XRCC1 – X-ray repair cross complementing 1, Equus caballus

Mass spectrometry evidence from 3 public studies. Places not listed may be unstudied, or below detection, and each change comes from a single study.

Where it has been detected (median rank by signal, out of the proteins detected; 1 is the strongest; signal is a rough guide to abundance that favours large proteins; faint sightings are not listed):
  endometrium; no. 410 of 2000 (1 study)
  articular cartilage; no. 880 of 3000 (1 study)
  superficial digital flexor tendon; no. 2100 of 4600 (1 study)
  common digital extensor tendon; no. 2200 of 3800 (1 study)
  deep digital flexor tendon; no. 2500 of 3900 (1 study)